**gamma-Tocotrienol**

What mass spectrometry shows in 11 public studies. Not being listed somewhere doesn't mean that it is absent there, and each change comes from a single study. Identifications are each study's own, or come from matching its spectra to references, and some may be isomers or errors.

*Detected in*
* feces (Homo sapiens)  2 studies
* cecal contents (Mus musculus)  2 studies
* fruit (Eriobotrya japonica)  1 study
* feces (Mus musculus)  1 study
* cecum (Mus musculus with Escherichia coli)  1 study
* cecum (Mus musculus)  1 study
* heart (Mus musculus)  1 study
* stomach contents (Mus musculus)  1 study
* proximal small intestine contents (Mus musculus)  1 study
* mid small intestine contents (Mus musculus)  1 study
* distal small intestine contents (Mus musculus)  1 study
* colon contents (Mus musculus)  1 study
* right ventricle (Rattus norvegicus)  1 study
* edible part (Zea mays)  1 study
* feces (microbial community with Homo sapiens)  1 study

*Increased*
* week 4 vs week 1 after diagnosis, in stool of people with primary Clostridioides difficile infection: 2.1x (n=36)

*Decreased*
* amoxicillin vs vehicle, in luminal contents of the cecum of C57BL/6 mice: 1.9x (n=6)
* amoxicillin vs vehicle, in luminal contents of the colon of C57BL/6 mice: 1.9x (n=5)